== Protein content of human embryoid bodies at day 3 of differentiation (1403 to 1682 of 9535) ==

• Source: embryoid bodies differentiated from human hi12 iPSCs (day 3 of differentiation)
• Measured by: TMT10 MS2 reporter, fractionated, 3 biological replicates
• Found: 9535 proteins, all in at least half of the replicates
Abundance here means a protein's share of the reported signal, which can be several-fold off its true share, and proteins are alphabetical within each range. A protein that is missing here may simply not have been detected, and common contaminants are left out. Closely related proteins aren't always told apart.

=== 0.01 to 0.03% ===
• AAAS (Aladin)
• AACS (Acetoacetyl-CoA synthetase)
• ACADM (Medium-chain specific acyl-CoA dehydrogenase, mitochondrial)
• ACOX1 (Peroxisomal acyl-coenzyme A oxidase 1)
• ACSL4 (Long-chain-fatty-acid--CoA ligase 4)
• ALDOC (Fructose-bisphosphate aldolase C)
• ALYREF (Aly/REF export factor)
• AMPD2 (AMP deaminase 2)
• ANKRD28 (Serine/threonine-protein phosphatase 6 regulatory ankyrin repeat subunit A)
• AP1G1 (AP-1 complex subunit gamma-1)
• ARFGAP2 (ADP-ribosylation factor GTPase-activating protein 2)
• ARHGEF1 (Rho guanine nucleotide exchange factor 1)
• ASH2L (Set1/Ash2 histone methyltransferase complex subunit ASH2)
• ATAD5 (ATPase family AAA domain-containing protein 5)
• ATL3 (Atlastin-3)
• ATP6V1B2 (V-type proton ATPase subunit B, brain isoform)
• ATXN2 (Ataxin-2)
• BOP1 (Ribosome biogenesis protein BOP1)
• BRIX1 (Ribosome biogenesis protein BRX1 homolog)
• BSG (Basigin)
• BTAF1 (TATA-binding protein-associated factor 172)
• BUB1 (Mitotic checkpoint serine/threonine-protein kinase BUB1)
• BUB3 (Mitotic checkpoint protein BUB3)
• BZW2 (eIF5-mimic protein 1)
• CAMSAP1 (Calmodulin-regulated spectrin-associated protein 1)
• CCZ1/CCZ1B (Vacuolar fusion protein CCZ1 homolog)
• CDC23 (Cell division cycle protein 23 homolog)
• CDC40 (Pre-mRNA-processing factor 17)
• CDCA8 (Borealin)
• CDK1 (Cyclin-dependent kinase 1)
• CDK5RAP1 (Mitochondrial tRNA methylthiotransferase CDK5RAP1)
• CDKAL1 (Threonylcarbamoyladenosine tRNA methylthiotransferase)
• CHEK1 (Serine/threonine-protein kinase Chk1)
• CIAPIN1 (Anamorsin)
• CKAP2 (Cytoskeleton-associated protein 2)
• CKMT1A (Creatine kinase U-type, mitochondrial)
• CLIP2 (CAP-Gly domain-containing linker protein 2)
• CLNS1A (Methylosome subunit pICln)
• CLU (Clusterin)
• CMTR1 (Cap-specific mRNA (nucleoside-2'-O-)-methyltransferase 1)
• COL1A1 (Collagen alpha-1(I) chain)
• COPS2 (COP9 signalosome complex subunit 2)
• CORO1B (Coronin-1B)
• COX4I1 (Cytochrome c oxidase subunit 4 isoform 1, mitochondrial)
• CPSF2 (Cleavage and polyadenylation specificity factor subunit 2)
• CRKL (Crk-like protein)
• CRYZ (Quinone oxidoreductase)
• CSTF1 (Cleavage stimulation factor subunit 1)
• CTBP2 (C-terminal-binding protein 2)
• CTNNBL1 (Beta-catenin-like protein 1)
• CUL4A (Cullin-4A)
• CYB5R3 (NADH-cytochrome b5 reductase 3)
• DCAF13 (DDB1- and CUL4-associated factor 13)
• DDOST (Dolichyl-diphosphooligosaccharide--protein glycosyltransferase 48 kDa subunit)
• DDX41 (Probable ATP-dependent RNA helicase DDX41)
• DDX51 (ATP-dependent RNA helicase DDX51)
• DECR1 (2,4-dienoyl-CoA reductase [(3E)-enoyl-CoA-producing], mitochondrial)
• DHFR (Dihydrofolate reductase)
• DHX37 (Probable ATP-dependent RNA helicase DHX37)
• DHX38 (Pre-mRNA-splicing factor ATP-dependent RNA helicase PRP16)
• DNAJC10 (DnaJ homolog subfamily C member 10)
• DNAJC3 (DnaJ homolog subfamily C member 3)
• DNAJC8 (DnaJ homolog subfamily C member 8)
• DPYSL5 (Dihydropyrimidinase-related protein 5)
• DYNC1I2 (Cytoplasmic dynein 1 intermediate chain 2)
• ECT2 (Protein ECT2)
• EDF1 (Endothelial differentiation-related factor 1)
• EIF1AX (Eukaryotic translation initiation factor 1A, X-chromosomal)
• ENO2 (Gamma-enolase)
• EP400 (E1A-binding protein p400)
• EPCAM (Epithelial cell adhesion molecule)
• ERBB2 (Receptor tyrosine-protein kinase erbB-2)
• EXOC2 (Exocyst complex component 2)
• EXOC4 (Exocyst complex component 4)
• EXOC7 (Exocyst complex component 7)
• F11R (Junctional adhesion molecule A)
• FADS2 (Acyl-CoA 6-desaturase)
• FBN2 (Fibrillin-2)
• FLOT2 (Flotillin-2)
• FMNL2 (Formin-like protein 2)
• FTH1 (Ferritin heavy chain)
• G3BP2 (Ras GTPase-activating protein-binding protein 2)
• GATAD2B (Transcriptional repressor p66-beta)
• GNB1 (Guanine nucleotide-binding protein G(I)/G(S)/G(T) subunit beta-1)
• GPATCH4 (G patch domain-containing protein 4)
• GPATCH8 (G patch domain-containing protein 8)
• GPHN (Gephyrin)
• GPT2 (Alanine aminotransferase 2)
• GRIPAP1 (GRIP1-associated protein 1)
• GSN (Gelsolin)
• GSPT1 (Eukaryotic peptide chain release factor GTP-binding subunit ERF3A)
• GSR (Glutathione reductase, mitochondrial)
• GSS (Glutathione synthetase)
• GTF2F2 (General transcription factor IIF subunit 2)
• GTF3C5 (General transcription factor 3C polypeptide 5)
• H0YHG0 (DnaJ homolog subfamily C member 14)
• H1-1 (Histone H1.1)
• H1-4 (Histone H1.4)
• HARS1 (Histidine--tRNA ligase, cytoplasmic)
• HMOX2 (Heme oxygenase 2)
• IDH2 (Isocitrate dehydrogenase [NADP], mitochondrial)
• IDH3A (Isocitrate dehydrogenase [NAD] subunit alpha, mitochondrial)
• INTS3 (Integrator complex subunit 3)
• ISYNA1 (Inositol-3-phosphate synthase 1)
• IVNS1ABP (Influenza virus NS1A-binding protein)
• IWS1 (Protein IWS1 homolog)
• KIAA1217 (Sickle tail protein homolog)
• KIN (DNA/RNA-binding protein KIN17)
• KMT2D (Histone-lysine N-methyltransferase 2D)
• LARP4 (La-related protein 4)
• LLGL1 (Lethal(2) giant larvae protein homolog 1)
• LMAN2 (Vesicular integral-membrane protein VIP36)
• LSG1 (Large subunit GTPase 1 homolog)
• LSM14B (Protein LSM14 homolog B)
• LSS (Lanosterol synthase)
• LUC7L (Putative RNA-binding protein Luc7-like 1)
• LUC7L3 (Luc7-like protein 3)
• LYPLA2 (Acyl-protein thioesterase 2)
• MACROH2A1 (Core histone macro-H2A.1)
• MAGOH (Protein mago nashi homolog)
• MAP1S (Microtubule-associated protein 1S)
• MAP3K4 (Mitogen-activated protein kinase kinase kinase 4)
• MDK (Midkine)
• MED1 (Mediator of RNA polymerase II transcription subunit 1)
• MIPEP (Mitochondrial intermediate peptidase)
• MMS19 (MMS19 nucleotide excision repair protein homolog)
• MMUT (Methylmalonyl-CoA mutase, mitochondrial)
• MORF4L1 (Mortality factor 4-like protein 1)
• MPDZ (Multiple PDZ domain protein)
• MPRIP (Myosin phosphatase Rho-interacting protein)
• MRE11 (Double-strand break repair protein MRE11)
• MRPL39 (Large ribosomal subunit protein mL39)
• MRPS27 (Small ribosomal subunit protein mS27)
• MRTO4 (mRNA turnover protein 4 homolog)
• MSH3 (DNA mismatch repair protein Msh3)
• MYCBP2 (E3 ubiquitin-protein ligase MYCBP2)
• MYO10 (Unconventional myosin-X)
• NDC1 (Nucleoporin NDC1)
• NEK9 (Serine/threonine-protein kinase Nek9)
• NIBAN2 (Protein Niban 2)
• NLE1 (Notchless protein homolog 1)
• NT5DC2 (5'-nucleotidase domain-containing protein 2)
• NUDCD1 (NudC domain-containing protein 1)
• NUF2 (Kinetochore protein Nuf2)
• NXF1 (Nuclear RNA export factor 1)
• OGFOD1 (Prolyl 3-hydroxylase OGFOD1)
• ORC2 (Origin recognition complex subunit 2)
• ORC3 (Origin recognition complex subunit 3)
• PACSIN2 (Protein kinase C and casein kinase substrate in neurons protein 2)
• PAK1IP1 (p21-activated protein kinase-interacting protein 1)
• PALS2 (Protein PALS2)
• PAPOLA (Poly(A) polymerase alpha)
• PCF11 (Pre-mRNA cleavage complex 2 protein Pcf11)
• PDHX (Pyruvate dehydrogenase protein X component, mitochondrial)
• PDPR (Pyruvate dehydrogenase phosphatase regulatory subunit, mitochondrial)
• PELP1 (Proline-, glutamic acid- and leucine-rich protein 1)
• PGAM5 (Serine/threonine-protein phosphatase PGAM5, mitochondrial)
• PGM3 (Phosphoacetylglucosamine mutase)
• PHF6 (PHD finger protein 6)
• PITPNB (Phosphatidylinositol transfer protein beta isoform)
• PKN1 (Serine/threonine-protein kinase N1)
• PKP2 (Plakophilin-2)
• PLIN3 (Perilipin-3)
• PLOD1 (Procollagen-lysine,2-oxoglutarate 5-dioxygenase 1)
• PLRG1 (Pleiotropic regulator 1)
• PLXNB2 (Plexin-B2)
• PMS1 (PMS1 protein homolog 1)
• POLR3B (DNA-directed RNA polymerase III subunit RPC2)
• POP1 (Ribonucleases P/MRP protein subunit POP1)
• PPA2 (Inorganic pyrophosphatase 2, mitochondrial)
• PPAN (Suppressor of SWI4 1 homolog)
• PPIL1 (Peptidyl-prolyl cis-trans isomerase-like 1)
• PPM1B (Protein phosphatase 1B)
• PPP2R5D (Serine/threonine-protein phosphatase 2A 56 kDa regulatory subunit delta isoform)
• PPWD1 (Peptidylprolyl isomerase domain and WD repeat-containing protein 1)
• PRIM1 (DNA primase small subunit)
• PRODH (Proline dehydrogenase 1, mitochondrial)
• PRPF3 (U4/U6 small nuclear ribonucleoprotein Prp3)
• PRPF31 (U4/U6 small nuclear ribonucleoprotein Prp31)
• PRR14L (Protein PRR14L)
• PSAP (Prosaposin)
• PSMA2 (Proteasome subunit alpha type-2)
• PSME3 (Proteasome activator complex subunit 3)
• PXDN (Peroxidasin homolog)
• PXN (Paxillin)
• RAB14 (Ras-related protein Rab-14)
• RABGAP1 (Rab GTPase-activating protein 1)
• RANBP1 (Ran-specific GTPase-activating protein)
• RAP1GDS1 (Rap1 GTPase-GDP dissociation stimulator 1)
• RBBP4 (Histone-binding protein RBBP4)
• RBBP7 (Histone-binding protein RBBP7)
• RBM10 (RNA-binding protein 10)
• RCC1 (Regulator of chromosome condensation)
• RCL1 (RNA 3'-terminal phosphate cyclase-like protein)
• REXO4 (RNA exonuclease 4)
• RFC3 (Replication factor C subunit 3)
• RHOA (Transforming protein RhoA)
• RNH1 (Ribonuclease inhibitor)
• RNPEP (Aminopeptidase B)
• RO60 (RNA-binding protein RO60)
• RPL29 (Large ribosomal subunit protein eL29)
• RPL31 (Large ribosomal subunit protein eL31)
• RPL36 (Large ribosomal subunit protein eL36)
• RPLP2 (Large ribosomal subunit protein P2)
• RPN2 (Dolichyl-diphosphooligosaccharide--protein glycosyltransferase subunit 2)
• RPS25 (Small ribosomal subunit protein eS25)
• RTRAF (RNA transcription, translation and transport factor protein)
• SCFD1 (Sec1 family domain-containing protein 1)
• SEC23B (Protein transport protein Sec23B)
• SEH1L (Nucleoporin SEH1)
• SEPHS1 (Selenide, water dikinase 1)
• SETD3 (Actin-histidine N-methyltransferase)
• SF3A3 (Splicing factor 3A subunit 3)
• SFXN1 (Sideroflexin-1)
• SLC25A11 (Mitochondrial 2-oxoglutarate/malate carrier protein)
• SLC25A24 (Mitochondrial adenyl nucleotide antiporter SLC25A24)
• SLMAP (Sarcolemmal membrane-associated protein)
• SMC5 (Structural maintenance of chromosomes protein 5)
• SMPD4
• SMS (Spermine synthase)
• SMU1 (WD40 repeat-containing protein SMU1)
• SNRNP40 (U5 small nuclear ribonucleoprotein 40 kDa protein)
• SNX6 (Sorting nexin-6)
• SORD (Sorbitol dehydrogenase)
• SPAG5 (Sperm-associated antigen 5)
• SPINT1 (Kunitz-type protease inhibitor 1)
• SPTLC2 (Serine palmitoyltransferase 2)
• SRI (Sorcin)
• SRM (Spermidine synthase)
• SRP9 (Signal recognition particle 9 kDa protein)
• SRPRB (Signal recognition particle receptor subunit beta)
• SSBP1 (Single-stranded DNA-binding protein, mitochondrial)
• STAT3 (Signal transducer and activator of transcription 3)
• STK26 (Serine/threonine-protein kinase 26)
• STK3 (Serine/threonine-protein kinase 3)
• STRN (Striatin)
• STT3B (Dolichyl-diphosphooligosaccharide--protein glycosyltransferase subunit STT3B)
• STUB1 (E3 ubiquitin-protein ligase CHIP)
• STXBP2 (Syntaxin-binding protein 2)
• SUPV3L1 (ATP-dependent RNA helicase SUPV3L1, mitochondrial)
• TAF15 (TATA-binding protein-associated factor 2N)
• TAOK1 (Serine/threonine-protein kinase TAO1)
• TASOR (Protein TASOR)
• TBCE (Tubulin-specific chaperone E)
• TBRG4 (FAST kinase domain-containing protein 4)
• THADA (tRNA (32-2'-O)-methyltransferase regulator THADA)
• THUMPD3 (tRNA (guanine(6)-N(2))-methyltransferase THUMP3)
• THYN1 (Thymocyte nuclear protein 1)
• TIMELESS (Protein timeless homolog)
• TLE3 (Transducin-like enhancer protein 3)
• TM9SF2 (Transmembrane 9 superfamily member 2)
• TMTC3 (Protein O-mannosyl-transferase TMTC3)
• TNRC6B (Trinucleotide repeat-containing gene 6B protein)
• TPD52L2 (Tumor protein D54)
• TRAPPC8 (Trafficking protein particle complex subunit 8)
• TRNT1 (CCA tRNA nucleotidyltransferase 1, mitochondrial)
• TTC27 (Tetratricopeptide repeat protein 27)
• TUBA1C (Tubulin alpha-1C chain)
• TUBB3 (Tubulin beta-3 chain)
• TUBGCP2 (Gamma-tubulin complex component 2)
• TXLNA (Alpha-taxilin)
• TXN (Thioredoxin)
• UACA (Uveal autoantigen with coiled-coil domains and ankyrin repeats)
• UNC13B (Protein unc-13 homolog B)
• UTP18 (U3 small nucleolar RNA-associated protein 18 homolog)
• VPS33B (Vacuolar protein sorting-associated protein 33B)
• VPS4A (Vacuolar protein sorting-associated protein 4A)
• VWA8 (von Willebrand factor A domain-containing protein 8)
• WASHC4 (WASH complex subunit 4)
• WBP11 (WW domain-binding protein 11)
• WDR33 (pre-mRNA 3' end processing protein WDR33)
• WDR62 (WD repeat-containing protein 62)
• XPC (DNA repair protein complementing XP-C cells)
• YTHDC1 (YTH domain-containing family protein)
• YWHAB (14-3-3 protein beta/alpha)
• ZC3H13 (Zinc finger CCCH domain-containing protein 13)
• ZC3H7A (Zinc finger CCCH domain-containing protein 7A)
• ZNF207 (BUB3-interacting and GLEBS motif-containing protein ZNF207)
• ZNF687 (Zinc finger protein 687)
• ZNHIT6 (Box C/D snoRNA protein 1)